== gfcE – Putative polysaccharide export protein GfcE in Escherichia coli ==

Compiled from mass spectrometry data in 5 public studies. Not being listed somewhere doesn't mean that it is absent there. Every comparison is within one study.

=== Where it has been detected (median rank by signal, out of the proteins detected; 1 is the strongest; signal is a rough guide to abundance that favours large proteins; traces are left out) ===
* biofilm — #1600 of 2500 (1 study)
* SNU-C5 cells (Homo sapiens with Escherichia coli) — #5100 of 9100 (1 study)

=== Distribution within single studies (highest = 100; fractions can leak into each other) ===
* fractions of cultured cells: membrane vesicles 100, membrane vesicles, gradient fraction 10 94, membrane vesicles, gradient fraction 8 88, membrane vesicles, gradient fraction 11 65, down to membrane vesicles, gradient fraction 2 12

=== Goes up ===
* EPEC-0 infection (2 h) vs uninfected [human SNU-C5 colorectal cancer cells]: 6.3-fold (n=2)
* EPEC-1 infection (2 h) vs uninfected [human SNU-C5 colorectal cancer cells]: 32-fold (n=2)
* EPEC-2 infection (2 h) vs uninfected [human SNU-C5 colorectal cancer cells]: 27-fold (n=2)
* EPEC-1 TirAA infection (2 h) vs uninfected [human SNU-C5 colorectal cancer cells]: 38-fold (n=2)

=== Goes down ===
* human serum vs RPMI medium, 2 h [Escherichia coli clinical strain MS14387 cells]: 1.5-fold (n=6)
* lon E240K suppressor vs rnpA49 parent, both at 30 C [Escherichia coli K-12 MG1655 cultures]: 1.8-fold (n=2)
* 5x rnpA49 amplification vs rnpA49 parent, both at 30 C [Escherichia coli K-12 MG1655 cultures]: 1.6-fold (n=2)